## Streptomyces coelicolor mqnA – Chorismate dehydratase

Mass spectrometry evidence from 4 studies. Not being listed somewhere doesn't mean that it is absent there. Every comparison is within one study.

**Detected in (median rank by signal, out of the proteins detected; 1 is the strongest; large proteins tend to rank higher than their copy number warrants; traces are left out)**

- cultured cells — no. 880 of 1800 (3 studies, 560 to 970)

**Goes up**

- strain 2H1A vs wild type — Streptomyces coelicolor colonies grown on SFM agar — 1.6x (n=3)
- strain 2H1I vs wild type — Streptomyces coelicolor colonies grown on SFM agar — 3.1x (n=3)
- strain 8H1B vs wild type — Streptomyces coelicolor colonies grown on SFM agar — 1.8x (n=3)
- strain 9H1A vs wild type — Streptomyces coelicolor colonies grown on SFM agar — 3.4x (n=3)
- strain 9H1B vs wild type — Streptomyces coelicolor colonies grown on SFM agar — 1.6x (n=3)

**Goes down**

- 65 h vs 33 h after inoculation (after vs before phosphate depletion) — mycelium of Streptomyces coelicolor M1152 from batch fermentations — 1.6x (n=3)